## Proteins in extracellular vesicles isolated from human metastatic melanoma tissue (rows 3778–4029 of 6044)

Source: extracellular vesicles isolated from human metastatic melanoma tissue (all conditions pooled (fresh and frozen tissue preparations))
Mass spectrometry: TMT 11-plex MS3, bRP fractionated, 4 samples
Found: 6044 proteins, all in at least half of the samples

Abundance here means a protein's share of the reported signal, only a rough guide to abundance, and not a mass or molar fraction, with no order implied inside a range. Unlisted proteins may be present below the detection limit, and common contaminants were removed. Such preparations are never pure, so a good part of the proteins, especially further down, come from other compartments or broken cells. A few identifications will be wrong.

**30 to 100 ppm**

| symbol | protein id |
| --- | --- |
| AAGAB | Q6PD74 |
| AAK1 | Q2M2I8 |
| ABTB2 | Q8N961 |
| ADAM23 | O75077 |
| ADRM1 | Q16186 |
| AFG2B | Q9BVQ7 |
| AIDA | Q96BJ3 |
| AIG1 | Q9NVV5 |
| AKAP8 | O43823 |
| ALDH1A3 | P47895 |
| ALDH3B1 | P43353 |
| ANAPC5 | Q9UJX4 |
| ANP32A | P39687 |
| AP5B1 | Q2VPB7 |
| APIP | Q96GX9 |
| APPL2 | Q8NEU8 |
| AQP1 | P29972 |
| ARB2A | Q8WUF8 |
| ARHGAP5 | Q13017 |
| ARL6IP1 | Q15041 |
| ATG3 | Q9NT62 |
| ATP13A3 | Q9H7F0 |
| ATP5F1D | P30049 |
| BAZ2A | Q9UIF9 |
| BRD4 | O60885 |
| C12orf57 | Q99622 |
| C8orf33 | Q9H7E9 |
| CAMK2D | Q13557 |
| CAVIN2 | O95810 |
| CC2D1A | Q6P1N0 |
| CCAR1 | Q8IX12 |
| CCDC167 | Q9P0B6 |
| CCDC6 | Q16204 |
| CCNL2 | Q96S94 |
| CCS | O14618 |
| CDC123 | O75794 |
| CDKAL1 | Q5VV42 |
| CHERP | Q8IWX8 |
| CIAO1 | O76071 |
| CISD3 | P0C7P0 |
| CMAS | Q8NFW8 |
| CMSS1 | Q9BQ75 |
| CNN2 | Q99439 |
| COL4A1 | P02462 |
| COPS7A | Q9UBW8 |
| COQ3 | Q9NZJ6 |
| COQ8B | Q96D53 |
| CSNK1G3 | Q9Y6M4 |
| CTH | P32929 |
| CTNNA2 | P26232 |
| CXADR | P78310 |
| CYTH1 | Q15438 |
| DCPS | Q96C86 |
| DCTN3 | O75935 |
| DCTN5 | Q9BTE1 |
| DGLUCY | Q7Z3D6 |
| DIP2A | Q14689 |
| DLGAP4 | Q9Y2H0 |
| DNAJB12 | Q9NXW2 |
| DOCK6 | Q96HP0 |
| DPP4 | P27487 |
| DST | Q03001 |
| EGLN1 | Q9GZT9 |
| EIF2AK4 | Q9P2K8 |
| EIF2B3 | Q9NR50 |
| EMILIN1 | Q9Y6C2 |
| EOGT | Q5NDL2 |
| EPHX2 | P34913 |
| EPM2AIP1 | Q7L775 |
| EVI2B | P34910 |
| FAM234A | Q9H0X4 |
| FBLL1 | A6NHQ2 |
| FBXW8 | Q8N3Y1 |
| FCF1 | Q9Y324 |
| FCN1 | O00602 |
| FER | P16591 |
| FES | P07332 |
| FMC1 | Q96HJ9 |
| FRMD6 | Q96NE9 |
| FYN | P06241 |
| FZD7 | O75084 |
| G6PC3 | Q9BUM1 |
| GALC | P54803 |
| GATM | P50440 |
| GFUS | Q13630 |
| GMPR | P36959 |
| GPAT4 | Q86UL3 |
| GREB1 | Q4ZG55 |
| GRK2 | P25098 |
| GRK6 | P43250 |
| GRWD1 | Q9BQ67 |
| GSDMD | P57764 |
| GTF2B | Q00403 |
| HK3 | P52790 |
| HNRNPAB | Q99729 |
| HNRNPH3 | P31942 |
| HPR | P00739 |
| HPS1 | Q92902 |
| HSPA12B | Q96MM6 |
| HSPA14 | Q0VDF9 |
| IFI30 | P13284 |
| IFIT1 | P09914 |
| IGHV3-7 | P01780 |
| IL4I1 | Q96RQ9 |
| INTS7 | Q9NVH2 |
| ISCA2 | Q86U28 |
| JAM3 | Q9BX67 |
| JTB | O76095 |
| KCNN2 | Q9H2S1 |
| KPNA3 | O00505 |
| KPNA4 | O00629 |
| LANCL1 | O43813 |
| LIMD2 | Q9BT23 |
| LRMDA | Q9H2I8 |
| LSM7 | Q9UK45 |
| LUC7L | Q9NQ29 |
| MCU | Q8NE86 |
| MEGF8 | Q7Z7M0 |
| MERTK | Q12866 |
| MINPP1 | Q9UNW1 |
| MITD1 | Q8WV92 |
| MMAA | Q8IVH4 |
| MMAB | Q96EY8 |
| MOCS3 | O95396 |
| MOSPD2 | Q8NHP6 |
| MREG | Q8N565 |
| MRM1 | Q6IN84 |
| MRPL13 | Q9BYD1 |
| MRPS12 | O15235 |
| MRPS16 | Q9Y3D3 |
| MRPS9 | P82933 |
| MSTO1 | Q9BUK6 |
| MT-ND5 | P03915 |
| MTARC2 | Q969Z3 |
| NAPB | Q9H115 |
| NAXD | Q8IW45 |
| NCALD | P61601 |
| NCAPD2 | Q15021 |
| NCBP2 | P52298 |
| NDRG3 | Q9UGV2 |
| NDUFA3 | O95167 |
| NLRC4 | Q9NPP4 |
| NME3 | Q13232 |
| NOM1 | Q5C9Z4 |
| NOMO3 | P69849 |
| NR4A3 | Q92570 |
| NRF1 | Q16656 |
| NRSN2 | Q9GZP1 |
| NUDT12 | Q9BQG2 |
| OAT | P04181 |
| OCIAD1 | Q9NX40 |
| ORM1 | P02763 |
| P3H3 | Q8IVL6 |
| PCIF1 | Q9H4Z3 |
| PEX16 | Q9Y5Y5 |
| PGAP1 | Q75T13 |
| PGGT1B | P53609 |
| PGM2L1 | Q6PCE3 |
| PITHD1 | Q9GZP4 |
| PLCB3 | Q01970 |
| PLPBP | O94903 |
| PLRG1 | O43660 |
| PLTP | P55058 |
| PLVAP | Q9BX97 |
| POLR1E | Q9GZS1 |
| POLR2G | P62487 |
| POMT1 | Q9Y6A1 |
| POTEF | A5A3E0 |
| PPM1B | O75688 |
| PPP1CA | P62136 |
| PPP2R1B | P30154 |
| PPP2R2A | P63151 |
| PPP6C | O00743 |
| PPWD1 | Q96BP3 |
| PRELP | P51888 |
| PREX1 | Q8TCU6 |
| PSEN1 | P49768 |
| PSEN2 | P49810 |
| PSMB2 | P49721 |
| PTAR1 | Q7Z6K3 |
| PTPMT1 | Q8WUK0 |
| PXMP4 | Q9Y6I8 |
| RAB22A | Q9UL26 |
| RAB3D | O95716 |
| RALGAPA2 | Q2PPJ7 |
| RGS20 | O76081 |
| RIC8A | Q9NPQ8 |
| RNF121 | Q9H920 |
| RPAP3 | Q9H6T3 |
| RPL36A | P83881 |
| RPP38 | P78345 |
| RPS19BP1 | Q86WX3 |
| RPUSD3 | Q6P087 |
| RRAS | P10301 |
| SDK2 | Q58EX2 |
| SEC13 | P55735 |
| SEPHS2 | Q99611 |
| SEPTIN11 | Q9NVA2 |
| SH3BGRL3 | Q9H299 |
| SHC1 | P29353 |
| SLC29A1 | Q99808 |
| SLC2A4 | P14672 |
| SLC35E1 | Q96K37 |
| SLC39A10 | Q9ULF5 |
| SLCO2A1 | Q92959 |
| SNRPA | P09012 |
| SNX30 | Q5VWJ9 |
| SPOUT1 | Q5T280 |
| SRSF3 | P84103 |
| STAT6 | P42226 |
| STK26 | Q9P289 |
| STRN3 | Q13033 |
| SUOX | P51687 |
| TAF5L | O75529 |
| TBC1D10B | Q4KMP7 |
| TBC1D13 | Q9NVG8 |
| TBCA | O75347 |
| TFB2M | Q9H5Q4 |
| THOC7 | Q6I9Y2 |
| TIMM23B | Q5SRD1 |
| TK2 | O00142 |
| TMEM11 | P17152 |
| TMEM53 | Q6P2H8 |
| TMEM59 | Q9BXS4 |
| TNFAIP2 | Q03169 |
| TPST2 | O60704 |
| TRAF4 | Q9BUZ4 |
| TRAPPC10 | P48553 |
| TRIM32 | Q13049 |
| TRMT2A | Q8IZ69 |
| TRMT5 | Q32P41 |
| TRPV4 | Q9HBA0 |
| TSPAN4 | O14817 |
| TUBA1C | Q9BQE3 |
| TUBB3 | Q13509 |
| TUBG1 | P23258 |
| UAP1L1 | Q3KQV9 |
| UBXN6 | Q9BZV1 |
| UNC13A | Q9UPW8 |
| USP48 | Q86UV5 |
| VAV2 | P52735 |
| VIPAS39 | Q9H9C1 |
| VSIR | Q9H7M9 |
| WDR45 | Q9Y484 |
| WNK1 | Q9H4A3 |
| WWOX | Q9NZC7 |
| XPO6 | Q96QU8 |
| YTHDC1 | Q96MU7 |
| ZMYM4 | Q5VZL5 |
| ZNF528 | Q3MIS6 |
| ZNRD2 | O60232 |
| ZYX | Q15942 |